Title: rpmI (Large ribosomal subunit protein bL35) in Escherichia coli

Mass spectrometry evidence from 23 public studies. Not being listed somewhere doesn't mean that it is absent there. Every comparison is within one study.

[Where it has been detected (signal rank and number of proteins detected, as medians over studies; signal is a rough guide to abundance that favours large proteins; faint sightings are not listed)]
- cultured cells (Escherichia coli with Eggerthella lenta): #590 of 1300 (1 study)
- cultured cells: #810 of 2000 (16 studies, middle half 300 to 1000)
- biofilm: #910 of 1800 (1 study)

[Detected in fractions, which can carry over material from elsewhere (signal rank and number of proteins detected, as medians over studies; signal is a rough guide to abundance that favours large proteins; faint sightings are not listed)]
- cultured cells, soluble fraction: #42 of 2100 (1 study)
- cultured cells, 50S ribosomal subunits: #30 of 560 (1 study)
- cultured cells, soluble high molecular weight fraction: #80 of 1800 (1 study)
- cultured cells, ribosomes: #56 of 260 (1 study)
- cultured cells, 50S ribosomal particles: #110 of 860 (1 study)

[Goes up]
- corramycin (0.125x MIC) vs DMSO [Escherichia coli ATCC 25922 cells grown in LB to early stationary phase]: 2.2× (n=4)

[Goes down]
- Resc4 expression vs natural metC expression [soluble fraction of E. coli delta metC cells grown in minimal medium to stationary phase]: 1.5× (n=3)

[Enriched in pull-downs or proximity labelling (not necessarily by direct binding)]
- bglG mRNA pull-down vs 6xbs no-mRNA control [anti-GFP MS2-GFP pull-downs of MS2-site-tagged RNAs from E. coli minicells]: quantified only in bglG mRNA (n=3)